# Proteome of CD45-negative cells from human normal kidney adjacent to renal cell carcinoma (rows 1–269 of 2960)

Benign kidney tissue next to clear cell renal cell carcinoma was removed at surgery, dissociated into single cells, and the cells lacking the pan-leukocyte marker CD45 were collected. This non-immune fraction holds kidney epithelial cells, stromal and vascular cells, and any red blood cells that survived lysis, since erythrocytes do not carry CD45.

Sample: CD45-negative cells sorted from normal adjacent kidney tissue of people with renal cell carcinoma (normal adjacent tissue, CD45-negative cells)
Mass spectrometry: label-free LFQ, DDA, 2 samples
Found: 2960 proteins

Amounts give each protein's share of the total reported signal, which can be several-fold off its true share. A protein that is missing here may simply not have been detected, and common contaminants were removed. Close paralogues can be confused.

| gene | description | abundance (%) |
| --- | --- | --- |
| ACTG1 | Actin, cytoplasmic 2 | 4.3 |
| VIM | Vimentin | 3.1 |
| LMNA | Prelamin-A/C | 1.5 |
| H2BC14/H2BC15/H2BC9/… | Histone H2B type 1-M | 1.4 |
| SPTAN1 | Spectrin alpha chain, non-erythrocytic 1 | 1.4 |
| MYH9 | Myosin-9 | 1.3 |
| KRT8 | Keratin, type II cytoskeletal 8 | 1.2 |
| ATP5F1B | ATP synthase F(1) complex subunit beta, mitochondrial | 1.2 |
| ATP5F1A | ATP synthase F(1) complex subunit alpha, mitochondrial | 1 |
| ANXA2/ANXA2P2 | Annexin A2 | 1 |
| UMOD | Uromodulin | 0.88 |
| PLEC | Plectin | 0.83 |
| GATM | Glycine amidinotransferase, mitochondrial | 0.8 |
| H2AC20/H2AC18 | Histone H2A type 2-C | 0.8 |
| TUBB4B | Tubulin beta-4B chain | 0.76 |
| SPTBN1 | Spectrin beta chain, non-erythrocytic 1 | 0.76 |
| KRT19 | Keratin, type I cytoskeletal 19 | 0.72 |
| ACTN4 | Alpha-actinin-4 | 0.71 |
| ALDH6A1 | Methylmalonate-semialdehyde/malonate-semialdehyde dehydrogenase [acylating], mitochondrial | 0.7 |
| HSPD1 | 60 kDa heat shock protein, mitochondrial | 0.69 |
| KRT18 | Keratin, type I cytoskeletal 18 | 0.69 |
| ACTC1/ACTA1 | Actin, alpha cardiac muscle 1 | 0.69 |
| MYH11 | Myosin-11 | 0.68 |
| TUBA1B | Tubulin alpha-1B chain | 0.67 |
| GAPDH | Glyceraldehyde-3-phosphate dehydrogenase | 0.62 |
| ECHS1 | Enoyl-CoA hydratase, mitochondrial | 0.61 |
| EEF1A1/EEF1A1P5 | Elongation factor 1-alpha 1 | 0.61 |
| FLNA | Filamin-A | 0.61 |
| GLUD1 | Glutamate dehydrogenase 1, mitochondrial | 0.61 |
| ACAT1 | Acetyl-CoA acetyltransferase, mitochondrial | 0.58 |
| KRT7 | Keratin, type II cytoskeletal 7 | 0.58 |
| CLTC | Clathrin heavy chain 1 | 0.56 |
| CRYZ | Quinone oxidoreductase | 0.53 |
| AHNAK | Neuroblast differentiation-associated protein AHNAK | 0.51 |
| MDH2 | Malate dehydrogenase, mitochondrial | 0.5 |
| ACO2 | Aconitate hydratase, mitochondrial | 0.5 |
| ACAA2 | 3-ketoacyl-CoA thiolase, mitochondrial | 0.48 |
| HSPB1 | Heat shock protein beta-1 | 0.46 |
| H3-3A | Histone H3.3 | 0.44 |
| IDH2 | Isocitrate dehydrogenase [NADP], mitochondrial | 0.44 |
| HNRNPA2B1 | Heterogeneous nuclear ribonucleoproteins A2/B1 | 0.43 |
| ALDH2 | Aldehyde dehydrogenase, mitochondrial | 0.43 |
| HADHA | Trifunctional enzyme subunit alpha, mitochondrial | 0.42 |
| FLNB | Filamin-B | 0.42 |
| AIFM1 | Apoptosis-inducing factor 1, mitochondrial | 0.4 |
| ALDH4A1 | Delta-1-pyrroline-5-carboxylate dehydrogenase, mitochondrial | 0.38 |
| HSPA9 | Stress-70 protein, mitochondrial | 0.37 |
| PDIA3 | Protein disulfide-isomerase A3 | 0.36 |
| TUFM | Elongation factor Tu, mitochondrial | 0.36 |
| SDHA | Succinate dehydrogenase [ubiquinone] flavoprotein subunit, mitochondrial | 0.35 |
| CALR | Calreticulin | 0.35 |
| PCK2 | Phosphoenolpyruvate carboxykinase [GTP], mitochondrial | 0.35 |
| HSP90B1 | Endoplasmin | 0.34 |
| PRDX3 | Thioredoxin-dependent peroxide reductase, mitochondrial | 0.34 |
| H4C1 | Histone H4 | 0.34 |
| ENO1 | Alpha-enolase | 0.33 |
| PKM | Pyruvate kinase PKM | 0.32 |
| TPI1 | Triosephosphate isomerase | 0.32 |
| SOD2 | Superoxide dismutase [Mn], mitochondrial | 0.32 |
| HSPA1B/HSPA1A | Heat shock 70 kDa protein 1B | 0.32 |
| LRP2 | Low-density lipoprotein receptor-related protein 2 | 0.31 |
| ACSM2B | Acyl-coenzyme A synthetase ACSM2B, mitochondrial | 0.31 |
| ATP1A1 | Sodium/potassium-transporting ATPase subunit alpha-1 | 0.3 |
| HSPA5 | Endoplasmic reticulum chaperone BiP | 0.3 |
| RPS27A/UBB/UBC | Ubiquitin-ribosomal protein eS31 fusion protein | 0.28 |
| PRDX1 | Peroxiredoxin-1 | 0.28 |
| CTSD | Cathepsin D | 0.27 |
| ACADM | Medium-chain specific acyl-CoA dehydrogenase, mitochondrial | 0.26 |
| PPIA | Peptidyl-prolyl cis-trans isomerase A | 0.26 |
| EHHADH | Peroxisomal bifunctional enzyme | 0.26 |
| HADHB | Trifunctional enzyme subunit beta, mitochondrial | 0.25 |
| HADH | Hydroxyacyl-coenzyme A dehydrogenase, mitochondrial | 0.24 |
| CUBN | Cubilin | 0.24 |
| PGK1 | Phosphoglycerate kinase 1 | 0.24 |
| HNRNPM | Heterogeneous nuclear ribonucleoprotein M | 0.24 |
| CAT | Catalase | 0.24 |
| TLN1 | Talin-1 | 0.24 |
| LMNB2 | Lamin-B2 | 0.24 |
| HSP90AA1 | Heat shock protein HSP 90-alpha | 0.24 |
| IGHA1 | Immunoglobulin heavy constant alpha 1 | 0.23 |
| OGDH | 2-oxoglutarate dehydrogenase complex component E1 | 0.23 |
| HSPA8 | Heat shock cognate 71 kDa protein | 0.23 |
| MSN | Moesin | 0.23 |
| AGMAT | Guanidino acid hydrolase, mitochondrial | 0.23 |
| DECR1 | 2,4-dienoyl-CoA reductase [(3E)-enoyl-CoA-producing], mitochondrial | 0.23 |
| DLD | Dihydrolipoyl dehydrogenase, mitochondrial | 0.22 |
| HNRNPU | Heterogeneous nuclear ribonucleoprotein U | 0.22 |
| ACADVL | Very long-chain specific acyl-CoA dehydrogenase, mitochondrial | 0.22 |
| SUCLG2 | Succinate--CoA ligase [GDP-forming] subunit beta, mitochondrial | 0.22 |
| ALDOB | Fructose-bisphosphate aldolase B | 0.2 |
| HNRNPA3 | Heterogeneous nuclear ribonucleoprotein A3 | 0.2 |
| UQCRC2 | Cytochrome b-c1 complex subunit 2, mitochondrial | 0.2 |
| CRYAB | Alpha-crystallin B chain | 0.2 |
| LDHB | L-lactate dehydrogenase B chain | 0.2 |
| YWHAE | 14-3-3 protein epsilon | 0.2 |
| ATP5F1C | ATP synthase F(1) complex subunit gamma, mitochondrial | 0.2 |
| P4HB | Protein disulfide-isomerase | 0.19 |
| GSN | Gelsolin | 0.19 |
| GANAB | Neutral alpha-glucosidase AB | 0.19 |
| NDUFS1 | NADH-ubiquinone oxidoreductase 75 kDa subunit, mitochondrial | 0.19 |
| TPM4 | Tropomyosin alpha-4 chain | 0.19 |
| ALDOA | Fructose-bisphosphate aldolase A | 0.19 |
| ATP5PO | ATP synthase peripheral stalk subunit OSCP, mitochondrial | 0.19 |
| ALDH1A1 | Aldehyde dehydrogenase 1A1 | 0.19 |
| PEBP1 | Phosphatidylethanolamine-binding protein 1 | 0.19 |
| PHB2 | Prohibitin-2 | 0.19 |
| ETFA | Electron transfer flavoprotein subunit alpha, mitochondrial | 0.19 |
| HSPE1 | 10 kDa heat shock protein, mitochondrial | 0.18 |
| GATD3 | Glutamine amidotransferase-like class 1 domain-containing protein 3, mitochondrial | 0.18 |
| HIBCH | 3-hydroxyisobutyryl-CoA hydrolase, mitochondrial | 0.18 |
| UQCRC1 | Cytochrome b-c1 complex subunit 1, mitochondrial | 0.17 |
| PHB1 | Prohibitin 1 | 0.17 |
| ECH1 | Delta(3,5)-Delta(2,4)-dienoyl-CoA isomerase, mitochondrial | 0.17 |
| CALB1 | Calbindin | 0.17 |
| IGKC | Immunoglobulin kappa constant | 0.17 |
| SUCLG1 | Succinate--CoA ligase [ADP/GDP-forming] subunit alpha, mitochondrial | 0.17 |
| MYH10 | Myosin-10 | 0.16 |
| MYL6 | Myosin light polypeptide 6 | 0.16 |
| PCCB | Propionyl-CoA carboxylase beta chain, mitochondrial | 0.16 |
| S100A6 | Protein S100-A6 | 0.16 |
| LAMC1 | Laminin subunit gamma-1 | 0.16 |
| GSTP1 | Glutathione S-transferase P | 0.16 |
| VCL | Vinculin | 0.16 |
| HNRNPC/HNRNPCL4/HNRNPCL1/… | Heterogeneous nuclear ribonucleoproteins C1/C2 | 0.15 |
| YWHAZ | 14-3-3 protein zeta/delta | 0.15 |
| CYB5A | Cytochrome b5 | 0.15 |
| ABAT | 4-aminobutyrate aminotransferase, mitochondrial | 0.15 |
| VCP | Transitional endoplasmic reticulum ATPase | 0.15 |
| LRPPRC | Leucine-rich PPR motif-containing protein, mitochondrial | 0.15 |
| B2M | Beta-2-microglobulin | 0.14 |
| SFPQ | Splicing factor, proline- and glutamine-rich | 0.14 |
| ALDH1B1 | Aldehyde dehydrogenase X, mitochondrial | 0.14 |
| SLC25A6 | ADP/ATP translocase 3 | 0.14 |
| HNRNPA1/HNRNPA1L2 | Heterogeneous nuclear ribonucleoprotein A1 | 0.14 |
| IGHG1 | Immunoglobulin heavy constant gamma 1 | 0.14 |
| GLYAT | Glycine N-acyltransferase | 0.14 |
| PRDX6 | Peroxiredoxin-6 | 0.13 |
| MAOB | Amine oxidase [flavin-containing] B | 0.13 |
| NPM1 | Nucleophosmin | 0.13 |
| TST | Thiosulfate sulfurtransferase | 0.13 |
| ATP6V1A | V-type proton ATPase catalytic subunit A | 0.13 |
| HMGB1/HMGB1P1 | High mobility group protein B1 | 0.13 |
| SDHB | Succinate dehydrogenase [ubiquinone] iron-sulfur subunit, mitochondrial | 0.13 |
| HNRNPK | Heterogeneous nuclear ribonucleoprotein K | 0.13 |
| CA2 | Carbonic anhydrase 2 | 0.13 |
| LDHA | L-lactate dehydrogenase A chain | 0.13 |
| PDHA1 | Pyruvate dehydrogenase E1 component subunit alpha, somatic form, mitochondrial | 0.13 |
| AK4 | Adenylate kinase 4, mitochondrial | 0.13 |
| ALDH7A1 | Alpha-aminoadipic semialdehyde dehydrogenase | 0.13 |
| ACSF2 | Medium-chain acyl-CoA ligase ACSF2, mitochondrial | 0.13 |
| FH | Fumarate hydratase, mitochondrial | 0.13 |
| CTNNA1 | Catenin alpha-1 | 0.13 |
| PCCA | Propionyl-CoA carboxylase alpha chain, mitochondrial | 0.13 |
| CYCS | Cytochrome c | 0.13 |
| ACADSB | Short/branched chain specific acyl-CoA dehydrogenase, mitochondrial | 0.12 |
| ASS1 | Argininosuccinate synthase | 0.12 |
| LMNB1 | Lamin-B1 | 0.12 |
| HSD17B10 | 3-hydroxyacyl-CoA dehydrogenase type-2 | 0.12 |
| MYL12A/MYL12B | Myosin regulatory light chain 12A | 0.12 |
| GSTA1/GSTA5 | Glutathione S-transferase A1 | 0.12 |
| NCL | Nucleolin | 0.12 |
| CAVIN1 | Caveolae-associated protein 1 | 0.12 |
| LYZ | Lysozyme C | 0.12 |
| TAGLN | Transgelin | 0.12 |
| DYNC1H1 | Cytoplasmic dynein 1 heavy chain 1 | 0.12 |
| HNRNPD | Heterogeneous nuclear ribonucleoprotein D0 | 0.12 |
| NID1 | Nidogen-1 | 0.11 |
| IGHG3 | Immunoglobulin heavy constant gamma 3 | 0.11 |
| TKT | Transketolase | 0.11 |
| SOD1 | Superoxide dismutase [Cu-Zn] | 0.11 |
| COX6B1 | Cytochrome c oxidase subunit 6B1 | 0.11 |
| PRDX5 | Peroxiredoxin-5, mitochondrial | 0.11 |
| H1-3 | Histone H1.3 | 0.11 |
| IMMT | MICOS complex subunit MIC60 | 0.11 |
| ACSL1 | Long-chain-fatty-acid--CoA ligase 1 | 0.11 |
| ACTN1 | Alpha-actinin-1 | 0.11 |
| ANXA4 | Annexin A4 | 0.11 |
| ETFB | Electron transfer flavoprotein subunit beta | 0.11 |
| PSAP | Prosaposin | 0.11 |
| ACAA1 | 3-ketoacyl-CoA thiolase, peroxisomal | 0.11 |
| CFL1 | Cofilin-1 | 0.11 |
| PC | Pyruvate carboxylase, mitochondrial | 0.1 |
| ANXA5 | Annexin A5 | 0.1 |
| COX5A | Cytochrome c oxidase subunit 5A, mitochondrial | 0.1 |
| LAMA5 | Laminin subunit alpha-5 | 0.1 |
| PPA2 | Inorganic pyrophosphatase 2, mitochondrial | 0.1 |
| PRDX2 | Peroxiredoxin-2 | 0.1 |
| HIBADH | 3-hydroxyisobutyrate dehydrogenase, mitochondrial | 0.1 |
| GPI | Glucose-6-phosphate isomerase | 0.1 |
| EHD4 | EH domain-containing protein 4 | 0.1 |
| TUBB | Tubulin beta chain | 0.1 |
| HNRNPL | Heterogeneous nuclear ribonucleoprotein L | 0.1 |
| PDIA4 | Protein disulfide-isomerase A4 | 0.1 |
| XRCC5 | X-ray repair cross-complementing protein 5 | 0.1 |
| DLST | Dihydrolipoyllysine-residue succinyltransferase component of 2-oxoglutarate dehydrogenase complex, mitochondrial | 0.1 |
| HSP90AB1 | Heat shock protein HSP 90-beta | 0.1 |
| CS | Citrate synthase, mitochondrial | 0.099 |
| GNB2 | Guanine nucleotide-binding protein G(I)/G(S)/G(T) subunit beta-2 | 0.099 |
| VDAC1 | Non-selective voltage-gated ion channel VDAC1 | 0.098 |
| CHDH | Choline dehydrogenase, mitochondrial | 0.098 |
| CALM3/CALM2/CALM1 | Calmodulin-3 | 0.098 |
| MCCC2 | Methylcrotonoyl-CoA carboxylase beta chain, mitochondrial | 0.098 |
| MATR3 | Matrin-3 | 0.098 |
| SUCLA2 | Succinate--CoA ligase [ADP-forming] subunit beta, mitochondrial | 0.097 |
| PRKCSH | Glucosidase 2 subunit beta | 0.097 |
| DHX9 | ATP-dependent RNA helicase A | 0.097 |
| ALDH9A1 | 4-trimethylaminobutyraldehyde dehydrogenase | 0.097 |
| CNDP2 | Cytosolic non-specific dipeptidase | 0.097 |
| NIPSNAP1 | Protein NipSnap homolog 1 | 0.094 |
| CRIP2 | Cysteine-rich protein 2 | 0.094 |
| GLS | Glutaminase kidney isoform, mitochondrial | 0.094 |
| TAGLN2 | Transgelin-2 | 0.092 |
| CALD1 | Caldesmon | 0.091 |
| MYO1C | Unconventional myosin-Ic | 0.09 |
| EEF2 | Elongation factor 2 | 0.09 |
| LAMB2 | Laminin subunit beta-2 | 0.089 |
| AK2 | Adenylate kinase 2, mitochondrial | 0.089 |
| CTNND1 | Catenin delta-1 | 0.089 |
| PPIB | Peptidyl-prolyl cis-trans isomerase B | 0.089 |
| HNRNPH1 | Heterogeneous nuclear ribonucleoprotein H | 0.088 |
| UBA1 | Ubiquitin-like modifier-activating enzyme 1 | 0.086 |
| PRODH2 | Hydroxyproline dehydrogenase | 0.086 |
| XRCC6 | X-ray repair cross-complementing protein 6 | 0.086 |
| PDIA6 | Protein disulfide-isomerase A6 | 0.085 |
| CPT2 | Carnitine O-palmitoyltransferase 2, mitochondrial | 0.085 |
| EZR | Ezrin | 0.085 |
| IQGAP1 | Ras GTPase-activating-like protein IQGAP1 | 0.084 |
| NDUFV1 | NADH dehydrogenase [ubiquinone] flavoprotein 1, mitochondrial | 0.084 |
| PGAM1 | Phosphoglycerate mutase 1 | 0.083 |
| PFN1 | Profilin-1 | 0.083 |
| DPYSL2 | Dihydropyrimidinase-related protein 2 | 0.083 |
| PTBP1 | Polypyrimidine tract-binding protein 1 | 0.083 |
| LTF | Lactotransferrin | 0.082 |
| PCYOX1 | Prenylcysteine oxidase 1 | 0.082 |
| SRSF3 | Serine/arginine-rich splicing factor 3 | 0.082 |
| NDUFA10 | NADH dehydrogenase [ubiquinone] 1 alpha subcomplex subunit 10, mitochondrial | 0.081 |
| MDH1 | Malate dehydrogenase, cytoplasmic | 0.079 |
| DCXR | L-xylulose reductase | 0.079 |
| IVD | Isovaleryl-CoA dehydrogenase, mitochondrial | 0.079 |
| HSD17B4 | Peroxisomal multifunctional enzyme type 2 | 0.078 |
| HMGCS2 | Hydroxymethylglutaryl-CoA synthase, mitochondrial | 0.077 |
| CTTN | Src substrate cortactin | 0.077 |
| ATP6V1B2 | V-type proton ATPase subunit B, brain isoform | 0.077 |
| ACSL4 | Long-chain-fatty-acid--CoA ligase 4 | 0.076 |
| TPM1 | Tropomyosin alpha-1 chain | 0.076 |
| ETFDH | Electron transfer flavoprotein-ubiquinone oxidoreductase, mitochondrial | 0.076 |
| PDHB | Pyruvate dehydrogenase E1 component subunit beta, mitochondrial | 0.076 |
| UQCRFS1/UQCRFS1P1 | Cytochrome b-c1 complex subunit Rieske, mitochondrial | 0.075 |
| NDUFS3 | NADH dehydrogenase [ubiquinone] iron-sulfur protein 3, mitochondrial | 0.075 |
| HSPG2 | Basement membrane-specific heparan sulfate proteoglycan core protein | 0.075 |
| ACY1 | Aminoacylase-1 | 0.074 |
| ANXA1 | Annexin A1 | 0.074 |
| ACSM2A | Acyl-coenzyme A synthetase ACSM2A, mitochondrial | 0.074 |
| H1-0 | Histone H1.0 | 0.073 |
| ACOT1 | Acyl-coenzyme A thioesterase 1 | 0.071 |
| WDR1 | WD repeat-containing protein 1 | 0.071 |
| YWHAB | 14-3-3 protein beta/alpha | 0.071 |
| ATP5PF | ATP synthase peripheral stalk subunit F6, mitochondrial | 0.071 |
| SARS2 | Serine--tRNA ligase, mitochondrial | 0.07 |
| RBMX | RNA-binding motif protein, X chromosome | 0.07 |
| PRKDC | DNA-dependent protein kinase catalytic subunit | 0.07 |
| GRHPR | Glyoxylate reductase/hydroxypyruvate reductase | 0.069 |
| NDRG1 | Protein NDRG1 | 0.069 |
| PCBP1 | Poly(rC)-binding protein 1 | 0.069 |
| IGLL5/IGLC1 | Immunoglobulin lambda-like polypeptide 5 | 0.069 |
| ANXA6 | Annexin A6 | 0.068 |
| OGDHL | 2-oxoglutarate dehydrogenase-like, mitochondrial | 0.067 |
| PPL | Periplakin | 0.067 |
| HNRNPR | Heterogeneous nuclear ribonucleoprotein R | 0.067 |

Uromodulin, a thick ascending limb protein, and glycine amidinotransferase, which makes creatine precursors in proximal tubules, rank high. So do the epithelial keratins 8, 18, 19 and 7 and many mitochondrial enzymes of fatty acid oxidation and the TCA cycle, as expected for tubular cells. Smooth muscle myosin-11 likely comes from vessel walls.